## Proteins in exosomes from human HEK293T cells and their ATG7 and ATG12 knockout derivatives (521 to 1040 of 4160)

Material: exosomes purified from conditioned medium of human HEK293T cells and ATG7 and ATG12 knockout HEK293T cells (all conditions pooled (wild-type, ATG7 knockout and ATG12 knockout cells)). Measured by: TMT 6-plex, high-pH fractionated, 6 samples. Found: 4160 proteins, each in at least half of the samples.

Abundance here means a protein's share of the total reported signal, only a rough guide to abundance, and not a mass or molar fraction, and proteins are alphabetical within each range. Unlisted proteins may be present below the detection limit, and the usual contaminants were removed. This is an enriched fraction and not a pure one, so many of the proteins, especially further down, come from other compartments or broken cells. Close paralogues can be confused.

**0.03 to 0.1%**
symbol	name
ABCC1	Multidrug resistance-associated protein 1
ABCE1	ATP-binding cassette sub-family E member 1
ABCF1	ATP-binding cassette sub-family F member 1
ABCF2	ATP-binding cassette sub-family F member 2
ACO1	Cytoplasmic aconitate hydratase
ACSL3	Fatty acid CoA ligase Acsl3
ACTC1/ACTA1/ACTG2/…	Actin, alpha cardiac muscle 1
ACTN1	Alpha-actinin-1
ACTR2	Actin-related protein 2
ACTR3	Actin-related protein 3
ADAMTS1	A disintegrin and metalloproteinase with thrombospondin motifs 1
ADAMTS3	A disintegrin and metalloproteinase with thrombospondin motifs 3
ADSS2	Adenylosuccinate synthetase isozyme 2
AHSA1	Activator of 90 kDa heat shock protein ATPase homolog 1
AIMP1	Aminoacyl tRNA synthase complex-interacting multifunctional protein 1
AKR1B1	Aldo-keto reductase family 1 member B1
ALDH9A1	4-trimethylaminobutyraldehyde dehydrogenase
AP2M1	AP-2 complex subunit mu
APLP2	Amyloid beta precursor like protein 2
ARCN1	Coatomer subunit delta
ARF6	ADP-ribosylation factor 6
ARL3	ADP-ribosylation factor-like protein 3
ARRDC1	Arrestin domain-containing protein 1
ASNS	Asparagine synthetase [glutamine-hydrolyzing]
ATP6V0A1	V-type proton ATPase 116 kDa subunit a 1
ATP6V1A	V-type proton ATPase catalytic subunit A
ATP6V1E1	V-type proton ATPase subunit E 1
ATP7A	Copper-transporting ATPase 1
ATRN	Attractin
B4GAT1	Beta-1,4-glucuronyltransferase 1
BAIAP2L1	BAR/IMD domain-containing adapter protein 2-like 1
BCLAF1	Bcl-2-associated transcription factor 1
BMP1	Bone morphogenetic protein 1
CACYBP	Calcyclin-binding protein
CAD	Multifunctional protein CAD
CADM1	Cell adhesion molecule 1
CALU	Calumenin
CBR1	Carbonyl reductase [NADPH] 1
CC2D1A	Coiled-coil and C2 domain-containing protein 1A
CC2D1B	Coiled-coil and C2 domain-containing protein 1B
CD276	CD276 antigen
CD46	Membrane cofactor protein
CD47	Leukocyte surface antigen CD47
CDC42BPB	Serine/threonine-protein kinase MRCK beta
CDC5L	Cell division cycle 5-like protein
CEMIP2	Cell surface hyaluronidase CEMIP2
CFL2	Cofilin-2
CHMP3	Charged multivesicular body protein 3
CLINT1	Clathrin interactor 1
CNNM3	Metal transporter CNNM3
CNNM4	Metal transporter CNNM4
COL2A1	Collagen alpha-1(II) chain
COL6A1	Collagen alpha-1(VI) chain
COPB2	Coatomer subunit beta'
COPE	Coatomer subunit epsilon
COPG1	Coatomer subunit gamma-1
CORO1C	Coronin-1C
CSDE1	Cold shock domain-containing protein E1
CSE1L	Exportin-2
CSNK2A1/CSNK2A3	Casein kinase II subunit alpha
CSNK2B	Casein kinase II subunit beta
CSPG5	Chondroitin sulfate proteoglycan 5
CTPS1	CTP synthase 1
DCTN1	Dynactin subunit 1
DCTN2	Dynactin subunit 2
DDAH1	N(G),N(G)-dimethylarginine dimethylaminohydrolase 1
DDX17	Probable ATP-dependent RNA helicase DDX17
DDX18	ATP-dependent RNA helicase DDX18
DDX19B/DDX19A	ATP-dependent RNA helicase DDX19B
DDX23	Probable ATP-dependent RNA helicase DDX23
DDX27	Probable ATP-dependent RNA helicase DDX27
DHX30	ATP-dependent RNA helicase DHX30
DIAPH1	Protein diaphanous homolog 1
DKC1	H/ACA ribonucleoprotein complex subunit DKC1
DMD	Dystrophin
DNAJB1	DnaJ homolog subfamily B member 1
DNAJC3	DnaJ homolog subfamily C member 3
DOCK11	Dedicator of cytokinesis protein 11
DSC2	Desmocollin-2
DSP	Desmoplakin
DST	Dystonin
DTNA	Dystrobrevin alpha
E9PSI1	Transmembrane 9 superfamily member
EEF1D	Elongation factor 1-delta
EFNB1	Ephrin-B1
EFR3A	Protein EFR3 homolog A
EGFL7	Epidermal growth factor-like protein 7
EIF2S2	Eukaryotic translation initiation factor 2 subunit 2
EIF3B	Eukaryotic translation initiation factor 3 subunit B
EIF3C/EIF3CL	Eukaryotic translation initiation factor 3 subunit C
EIF3E	Eukaryotic translation initiation factor 3 subunit E
EIF3H	Eukaryotic translation initiation factor 3 subunit H
EIF3L	Eukaryotic translation initiation factor 3 subunit L
EMD	Emerin
ENPEP	Glutamyl aminopeptidase
EPB41L5	Band 4.1-like protein 5
EPHB2	Ephrin type-B receptor 2
ERH	Enhancer of rudimentary homolog
ERLIN2	Erlin-2
ERP29	Endoplasmic reticulum resident protein 29
ESYT1	Extended synaptotagmin-1
EXOC7	Exocyst complex component 7
FAF2	FAS-associated factor 2
FAM171A1	Protein FAM171A1
FAM171A2	Protein FAM171A2
FAM3C	Protein FAM3C
FARP2	FERM, ARHGEF and pleckstrin domain-containing protein 2
FAT1	Protocadherin Fat 1
FLT1	Vascular endothelial growth factor receptor 1
FMC1/LUC7L2	Protein FMC1 homolog
GARS1	Glycine--tRNA ligase
GIPC1	PDZ domain-containing protein GIPC1
GLIPR2	Golgi-associated plant pathogenesis-related protein 1
GLOD4	Glyoxalase domain-containing protein 4
GLRX3	Glutaredoxin-3
GNA11	Guanine nucleotide-binding protein subunit alpha-11
GNAI1	Guanine nucleotide-binding protein G(i) subunit alpha-1
GNAO1	Guanine nucleotide-binding protein G(o) subunit alpha
GNB4	Guanine nucleotide-binding protein subunit beta-4
GNL3	Guanine nucleotide-binding protein-like 3
GOLIM4	Golgi integral membrane protein 4
GOLM1	Golgi membrane protein 1
GOT1	Aspartate aminotransferase, cytoplasmic
GPC3	Glypican-3
GRB2	Growth factor receptor-bound protein 2
GSTP1	Glutathione S-transferase P
GTPBP4	GTP-binding protein 4
H2AZ2/H2AZ1	Histone H2A.V
HABP2	Factor VII-activating protease
HDLBP	Vigilin
HEBP2	Heme-binding protein 2
HERC2	E3 ubiquitin-protein ligase HERC2
HLA-B	HLA class I histocompatibility antigen, B alpha chain
HLA-C	HLA class I histocompatibility antigen, C alpha chain
HMOX2	Heme oxygenase 2
HNRNPA2B1	Heterogeneous nuclear ribonucleoproteins A2/B1
HNRNPK	Heterogeneous nuclear ribonucleoprotein K
HP1BP3	Heterochromatin protein 1-binding protein 3
HPRT1	Hypoxanthine-guanine phosphoribosyltransferase
HSPA2	Heat shock-related 70 kDa protein 2
HTRA1	Serine protease HTRA1
HUWE1	E3 ubiquitin-protein ligase HUWE1
IGF2BP1	Insulin-like growth factor 2 mRNA-binding protein 1
IPO5	Importin-5
IQGAP3	Ras GTPase-activating-like protein IQGAP3
ITCH	E3 ubiquitin-protein ligase Itchy homolog
ITGA1	Integrin alpha-1
KIDINS220	Kinase D-interacting substrate of 220 kDa
KIRREL1	Kin of IRRE-like protein 1
KRAS	GTPase KRas
KTN1	Kinectin
LARP1	La-related protein 1
LAS1L	Ribosomal biogenesis protein LAS1L
LIMS1	LIM and senescent cell antigen-like-containing domain protein 1
LMAN1	Protein ERGIC-53
LMAN2	Vesicular integral-membrane protein VIP36
LOXL2	Lysyl oxidase homolog 2
LRRC1	Leucine-rich repeat-containing protein 1
LRRC57	Leucine-rich repeat-containing protein 57
LRRC59	Leucine-rich repeat-containing protein 59
LTA4H	Leukotriene A-4 hydrolase
M6PR	Cation-dependent mannose-6-phosphate receptor
MACF1	Microtubule-actin cross-linking factor 1, isoforms 1/2/3/4/5
MACROH2A1	Core histone macro-H2A.1
MAP2K1	Dual specificity mitogen-activated protein kinase kinase 1
MAPRE1	Microtubule-associated protein RP/EB family member 1
MATR3	Matrin-3
MEAK7	MTOR-associated protein MEAK7
MINK1	Misshapen-like kinase 1
MPZL1	Myelin protein zero-like protein 1
MYCBP2	E3 ubiquitin-protein ligase MYCBP2
MYL6	Myosin light polypeptide 6
NAA15	N-alpha-acetyltransferase 15, NatA auxiliary subunit
NAP1L1	Nucleosome assembly protein 1-like 1
NAPA	Alpha-soluble NSF attachment protein
NARS1	Asparagine--tRNA ligase, cytoplasmic
NCKAP1	Nck-associated protein 1
NDRG1	Protein NDRG1
NDRG3	Protein NDRG3
NECTIN2	Nectin-2
NEO1	Neogenin
NIBAN2	Protein Niban 2
NOMO1/NOMO2/NOMO3	BOS complex subunit NOMO1
NOP56	Nucleolar protein 56
NOP58	Nucleolar protein 58
NRP1	Neuropilin-1
NSF	Vesicle-fusing ATPase
NUCB2	Nucleobindin-2
NVL	Nuclear valosin-containing protein-like
OBSL1	Obscurin-like protein 1
PAG1	Phosphoprotein associated with glycosphingolipid-enriched microdomains 1
PALM	Paralemmin-1
PALM3	Paralemmin-3
PALS1	Protein PALS1
PARD3	Partitioning defective 3 homolog
PCDH9	Protocadherin-9
PCMT1	Protein-L-isoaspartate(D-aspartate) O-methyltransferase
PDCD10	Programmed cell death protein 10
PDIA6	Protein disulfide-isomerase A6
PELP1	Proline-, glutamic acid- and leucine-rich protein 1
PFAS	Phosphoribosylformylglycinamidine synthase
PGRMC1	Membrane-associated progesterone receptor component 1
PIK3C2A	Phosphatidylinositol 4-phosphate 3-kinase C2 domain-containing subunit alpha
PIK3R1	Phosphatidylinositol 3-kinase regulatory subunit alpha
PIP4K2B	Phosphatidylinositol 5-phosphate 4-kinase type-2 beta
PITPNB	Phosphatidylinositol transfer protein beta isoform
PLCB3	1-phosphatidylinositol 4,5-bisphosphate phosphodiesterase beta-3
PPFIA1	Liprin-alpha-1
PPP1CA	Serine/threonine-protein phosphatase PP1-alpha catalytic subunit
PRKAR2A	cAMP-dependent protein kinase type II-alpha regulatory subunit
PRP4K	Serine/threonine-protein kinase PRP4 homolog
PRPF19	Pre-mRNA-processing factor 19
PSAP	Prosaposin
PSMA1	Proteasome subunit alpha type-1
PSMA5	Proteasome subunit alpha type-5
PSMA6	Proteasome subunit alpha type-6
PSMC4	26S proteasome regulatory subunit 6B
PSMC5	26S proteasome regulatory subunit 8
PSMC6	26S proteasome regulatory subunit 10B
PSMD2	26S proteasome non-ATPase regulatory subunit 2
PSMD3	26S proteasome non-ATPase regulatory subunit 3
PTPN11	Tyrosine-protein phosphatase non-receptor type 11
PTPN13	Tyrosine-protein phosphatase non-receptor type 13
PTPRK	Receptor-type tyrosine-protein phosphatase kappa
QARS1	Glutamine--tRNA ligase
RAB10	Ras-related protein Rab-10
RAB13	Ras-related protein Rab-13
RAB18	Ras-related protein Rab-18
RAB21	Ras-related protein Rab-21
RAB2A	Ras-related protein Rab-2A
RAD23B	UV excision repair protein RAD23 homolog B
RALY	RNA-binding protein Raly
RANGAP1	Ran GTPase-activating protein 1
RAP1A	Ras-related protein Rap-1A
RAP2B	Ras-related protein Rap-2b
RBBP7	Histone-binding protein RBBP7
RBMX/RBMXL1	RNA-binding motif protein, X chromosome
RFC4	Replication factor C subunit 4
RHOA	Transforming protein RhoA
RNH1	Ribonuclease inhibitor
ROCK2	Rho-associated protein kinase 2
RPA1	Replication protein A 70 kDa DNA-binding subunit
RPL23A	Large ribosomal subunit protein uL23
RPL29	Large ribosomal subunit protein eL29
RPL36A	Large ribosomal subunit protein eL42
RPLP2	Large ribosomal subunit protein P2
RPS14	Small ribosomal subunit protein uS11
RPS15A	Small ribosomal subunit protein uS8
RPS16	Small ribosomal subunit protein uS9
RPS17	Small ribosomal subunit protein eS17
RPS20	Small ribosomal subunit protein uS10
RPS21	Small ribosomal subunit protein eS21
RPS23	Small ribosomal subunit protein uS12
RPS24	Small ribosomal subunit protein eS24
RPS25	Small ribosomal subunit protein eS25
RPS28	Small ribosomal subunit protein eS28
RRM1	Ribonucleoside-diphosphate reductase large subunit
RRS1	Ribosome biogenesis regulatory protein homolog
RSL1D1	Ribosomal L1 domain-containing protein 1
RTRAF	RNA transcription, translation and transport factor protein
SACM1L	Phosphatidylinositol-3-phosphatase SAC1
SBDS	Ribosome maturation protein SBDS
SCARB1	Scavenger receptor class B member 1
SDF4	45 kDa calcium-binding protein
SEC63	Translocation protein SEC63 homolog
SEPTIN11	Septin-11
SEPTIN2	Septin-2
SEPTIN9	Septin-9
SERPINE2	Glia-derived nexin
SF3B2	Splicing factor 3B subunit 2
SF3B3	Splicing factor 3B subunit 3
SH3GL3	Endophilin-A3
SH3KBP1	SH3 domain-containing kinase-binding protein 1
SHCBP1	SHC SH2 domain-binding protein 1
SKP1	S-phase kinase-associated protein 1
SLC16A1	Monocarboxylate transporter 1
SLC25A5	ADP/ATP translocase 2
SLC39A6	Zinc transporter ZIP6
SLC44A1	Choline transporter-like protein 1
SLC4A7	Sodium bicarbonate cotransporter 3
SLC7A5	Large neutral amino acids transporter small subunit 1
SMARCA5	SWI/SNF-related matrix-associated actin-dependent regulator of chromatin subfamily A member 5
SNTB2	Beta-2-syntrophin
SNX2	Sorting nexin-2
SPOCK3	Testican-3
SPTAN1	Spectrin alpha chain, non-erythrocytic 1
SPTBN1	Spectrin beta chain, non-erythrocytic 1
SRI	Sorcin
SRP68	Signal recognition particle subunit SRP68
SRP72	Signal recognition particle subunit SRP72
SRPK1	SRSF protein kinase 1
SRRM2	Serine/arginine repetitive matrix protein 2
SRSF1	Serine/arginine-rich splicing factor 1
SRSF6	Serine/arginine-rich splicing factor 6
STAM2	Signal transducing adapter molecule 2
STK10	Serine/threonine-protein kinase 10
STMN1	Stathmin
STX12	Syntaxin-12
STX7	Syntaxin-7
TBC1D10B	TBC1 domain family member 10B
TCOF1	Treacle protein
THOC1	THO complex subunit 1
THOC2	THO complex subunit 2
TJP1	Tight junction protein 1
TM9SF2	Transmembrane 9 superfamily member 2
TM9SF4	Transmembrane 9 superfamily member 4
TMED10	Transmembrane emp24 domain-containing protein 10
TMEM30A	Cell cycle control protein 50A
TMPO	Lamina-associated polypeptide 2, isoform alpha
TNC	Tenascin
TUBA1B	Tubulin alpha-1B chain
TUBB	Tubulin beta chain
UBE2V2	Ubiquitin-conjugating enzyme E2 variant 2
UBTD2	Ubiquitin domain-containing protein 2
USP9X	Ubiquitin carboxyl-terminal hydrolase 9X
VAMP3	Vesicle-associated membrane protein 3
VAMP7	Vesicle-associated membrane protein 7
VAPA	Vesicle-associated membrane protein-associated protein A
VAPB	Vesicle-associated membrane protein-associated protein B/C
VAT1	Synaptic vesicle membrane protein VAT-1 homolog
VBP1	Prefoldin subunit 3
VDAC1	Non-selective voltage-gated ion channel VDAC1
VIM	Vimentin
VPS37C	Vacuolar protein sorting-associated protein 37C
WNT5A	Protein Wnt-5a
YBX1	Y-box-binding protein 1
YES1	Tyrosine-protein kinase Yes
YKT6	Synaptobrevin homolog YKT6

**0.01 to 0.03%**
gene	description
ABCC4	ATP-binding cassette sub-family C member 4
ABCD3	ATP-binding cassette sub-family D member 3
ADAM17	Disintegrin and metalloproteinase domain-containing protein 17
ADGRE5	Adhesion G protein-coupled receptor E5
ADGRL3	Adhesion G protein-coupled receptor L3
ALDH7A1	Alpha-aminoadipic semialdehyde dehydrogenase
ANLN	Anillin
ANXA1	Annexin A1
AP1B1	AP-1 complex subunit beta-1
APP	Amyloid-beta precursor protein
ATG9A	Autophagy-related protein 9A
ATP2C1	Calcium-transporting ATPase type 2C member 1
ATP5F1B	ATP synthase F(1) complex subunit beta, mitochondrial
ATP6V0D1	V-type proton ATPase subunit d 1
BAG2	BAG family molecular chaperone regulator 2
BTN2A1/BTN2A2	Butyrophilin subfamily 2 member A1
CACNA2D2	Voltage-dependent calcium channel subunit alpha-2/delta-2
CCDC47	PAT complex subunit CCDC47
CD151	CD151 antigen
CD63	CD63 antigen
CDK1	Cyclin-dependent kinase 1
CDV3	Protein CDV3 homolog
CHORDC1	Cysteine and histidine-rich domain-containing protein 1
CIB1	Calcium and integrin-binding protein 1
CIT	Citron Rho-interacting kinase
CLSTN1	Calsyntenin-1
COL5A1	Collagen alpha-1(V) chain
CPNE2	Copine-2
CRABP2	Cellular retinoic acid-binding protein 2
CRNKL1	Crooked neck-like protein 1
CSK	Tyrosine-protein kinase CSK
CUL3	Cullin-3
CUL4B	Cullin-4B
CYRIB	CYFIP-related Rac1 interactor B
DBI	Acyl-CoA-binding protein
DBNL	Drebrin-like protein
DDX46	Probable ATP-dependent RNA helicase DDX46
DDX5	Probable ATP-dependent RNA helicase DDX5
DHFR	Dihydrofolate reductase
DIP2C	Disco-interacting protein 2 homolog C
DLST	Dihydrolipoyllysine-residue succinyltransferase component of 2-oxoglutarate dehydrogenase complex, mitochondrial
DNAJB11	DnaJ homolog subfamily B member 11
DNAJB4	DnaJ homolog subfamily B member 4
DSTN	Destrin
ECE1	Endothelin-converting enzyme 1
EDC4	Enhancer of mRNA-decapping protein 4
EEF1B2	Elongation factor 1-beta
EHD3	EH domain-containing protein 3
EIF2S1	Eukaryotic translation initiation factor 2 subunit 1
EIF3F	Eukaryotic translation initiation factor 3 subunit F
EIF3I	Eukaryotic translation initiation factor 3 subunit I
EIF4B	Eukaryotic translation initiation factor 4B
EIF4H	Eukaryotic translation initiation factor 4H
EMILIN2	EMILIN-2
EPHA3	Ephrin type-A receptor 3
EPS15	Epidermal growth factor receptor substrate 15
ERBB2	Receptor tyrosine-protein kinase erbB-2
ERP44	Endoplasmic reticulum resident protein 44
ESD	S-formylglutathione hydrolase
FABP5	Fatty acid-binding protein 5
FTH1	Ferritin heavy chain
FXR1	RNA-binding protein FXR1
G6PD	Glucose-6-phosphate 1-dehydrogenase
GLA	Alpha-galactosidase A
GRWD1	Glutamate-rich WD repeat-containing protein 1
GSK3B	Glycogen synthase kinase-3 beta
H1-0	Histone H1.0
HMGCS1	Hydroxymethylglutaryl-CoA synthase, cytoplasmic
HNRNPA1/HNRNPA1L2	Heterogeneous nuclear ribonucleoprotein A1
HNRNPH1	Heterogeneous nuclear ribonucleoprotein H
HSPA9	Stress-70 protein, mitochondrial
IDH1	Isocitrate dehydrogenase [NADP] cytoplasmic
IMPDH2	Inosine-5'-monophosphate dehydrogenase 2
INPP5A	Inositol polyphosphate-5-phosphatase A
JAM3	Junctional adhesion molecule C
LAP3	Cytosol aminopeptidase
LRATD2	Protein LRATD2
MACROH2A2	Core histone macro-H2A.2
MARS1	Methionine--tRNA ligase, cytoplasmic
MDH2	Malate dehydrogenase, mitochondrial
NAP1L4	Nucleosome assembly protein 1-like 4
NHSL3	NHS-like protein 3
NKRF	NF-kappa-B-repressing factor
NOG	Noggin
NOP16	Nucleolar protein 16
NOTCH1	Neurogenic locus notch homolog protein 1
NOTCH3	Neurogenic locus notch homolog protein 3
NRAS	GTPase NRas
NRP2	Neuropilin-2
NUMB	Protein numb homolog
PAFAH1B1	Platelet-activating factor acetylhydrolase IB subunit beta
PCBP2	Poly(rC)-binding protein 2
PCDH19	Protocadherin-19
PCDH7	Protocadherin-7
PCNA	Proliferating cell nuclear antigen
PDCD5	Programmed cell death protein 5
PDS5A	Sister chromatid cohesion protein PDS5 homolog A
PFDN2	Prefoldin subunit 2
PFDN5	Prefoldin subunit 5
PFKP	ATP-dependent 6-phosphofructokinase, platelet type
PFN2	Profilin-2
PHACTR4	Phosphatase and actin regulator 4
PI4K2A	Phosphatidylinositol 4-kinase type 2-alpha
PIK3R2	Phosphatidylinositol 3-kinase regulatory subunit beta
PIN1	Peptidyl-prolyl cis-trans isomerase NIMA-interacting 1
PIP4K2C	Phosphatidylinositol 5-phosphate 4-kinase type-2 gamma
PLEKHA5	Pleckstrin homology domain-containing family A member 5
PLEKHB2	Pleckstrin homology domain-containing family B member 2
PPIL1	Peptidyl-prolyl cis-trans isomerase-like 1
PPP2CB	Serine/threonine-protein phosphatase 2A catalytic subunit beta isoform
PPP3CA	Protein phosphatase 3 catalytic subunit alpha
PPP5C	Serine/threonine-protein phosphatase 5
PRDX4	Peroxiredoxin-4
PRKCA	Protein kinase C alpha type
PSMA7	Proteasome subunit alpha type-7
PSMD11	26S proteasome non-ATPase regulatory subunit 11
PTBP1	Polypyrimidine tract-binding protein 1
PTP4A2	Protein tyrosine phosphatase type IVA 2
PTPRG	Receptor-type tyrosine-protein phosphatase gamma
PTPRS	Receptor-type tyrosine-protein phosphatase S
RAB11FIP1	Rab11 family-interacting protein 1
RALB	Ras-related protein Ral-B
RAP2A	Ras-related protein Rap-2a
RBM39	RNA-binding protein 39
RCN2	Reticulocalbin-2
REPS1	RalBP1-associated Eps domain-containing protein 1
RFC2	Replication factor C subunit 2
RFC5	Replication factor C subunit 5
RFTN1	Raftlin
RPL22	Large ribosomal subunit protein eL22
RPL31	Large ribosomal subunit protein eL31
RPL35	Large ribosomal subunit protein uL29
RPS26/RPS26P11	Small ribosomal subunit protein eS26
RPS27	Small ribosomal subunit protein eS27
RRBP1	Ribosome-binding protein 1
S100A11	Protein S100-A11
SARS1	Serine--tRNA ligase, cytoplasmic
SBF1	Myotubularin-related protein 5
SCAMP1	Secretory carrier-associated membrane protein 1
SCFD1	Sec1 family domain-containing protein 1
SEC22B	Vesicle-trafficking protein SEC22b
SFPQ	Splicing factor, proline- and glutamine-rich
SGTA	Small glutamine-rich tetratricopeptide repeat-containing protein alpha
SLC12A7	Solute carrier family 12 member 7
SLC16A10	Monocarboxylate transporter 10
SLC1A4	Neutral amino acid transporter A
SLC6A15	Sodium-dependent neutral amino acid transporter B(0)AT2
SMURF2	E3 ubiquitin-protein ligase SMURF2
SNAP29	Synaptosomal-associated protein 29
SNRPB/SNRPN	Small nuclear ribonucleoprotein-associated proteins B and B'
SNW1	SNW domain-containing protein 1
SNX5	Sorting nexin-5
SORT1	Sortilin
SPART	Spartin
SRC	Proto-oncogene tyrosine-protein kinase Src
SRP54	Signal recognition particle subunit SRP54
SRPRB	Signal recognition particle receptor subunit beta
SRSF9	Serine/arginine-rich splicing factor 9
STX2	Syntaxin-2
STXBP2	Syntaxin-binding protein 2
SUB1	Activated RNA polymerase II transcriptional coactivator p15
SUGP2	SURP and G-patch domain-containing protein 2
SUPT16H	FACT complex subunit SPT16
THOC3	THO complex subunit 3
THOC5	THO complex subunit 5
THOC7	THO complex subunit 7
THRAP3	Thyroid hormone receptor-associated protein 3
TMED9	Transmembrane emp24 domain-containing protein 9
TMX1	Thioredoxin-related transmembrane protein 1
TNFRSF10B	Tumor necrosis factor receptor superfamily member 10B
TOLLIP	Toll-interacting protein
TPM4	Tropomyosin alpha-4 chain
TRIM28	Transcription intermediary factor 1-beta
TRIP12	E3 ubiquitin-protein ligase TRIP12
TTC7B	Tetratricopeptide repeat protein 7B
TTLL12	Tubulin--tyrosine ligase-like protein 12
TTYH3	Protein tweety homolog 3
TXNDC5	Thioredoxin domain-containing protein 5
ULBP3	UL16-binding protein 3
ULK3	Serine/threonine-protein kinase ULK3
USP14	Ubiquitin carboxyl-terminal hydrolase 14
UXS1	UDP-glucuronic acid decarboxylase 1
VASP	Vasodilator-stimulated phosphoprotein
VCAN	Versican core protein
VDAC2	Non-selective voltage-gated ion channel VDAC2
VPS45	Vacuolar protein sorting-associated protein 45
VTI1B	Vesicle transport through interaction with t-SNAREs homolog 1B
VWA1	von Willebrand factor A domain-containing protein 1
WDR18	WD repeat-containing protein 18
WWP2	NEDD4-like E3 ubiquitin-protein ligase WWP2
YTHDC2	3'-5' RNA helicase YTHDC2
ZC3H15	Zinc finger CCCH domain-containing protein 15